Oryza sativa Chaperonin CPN60-1, mitochondrial, putative, expressed (LOC_Os10g32550)

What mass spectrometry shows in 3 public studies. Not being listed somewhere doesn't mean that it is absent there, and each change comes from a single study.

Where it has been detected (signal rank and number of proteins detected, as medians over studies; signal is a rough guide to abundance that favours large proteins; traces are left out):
* cultured cells  #8 of 1900 (1 study)
* anther  #55 of 1700 (1 study)
* leaf (Oryza sativa with Magnaporthe oryzae)  #430 of 2300 (1 study)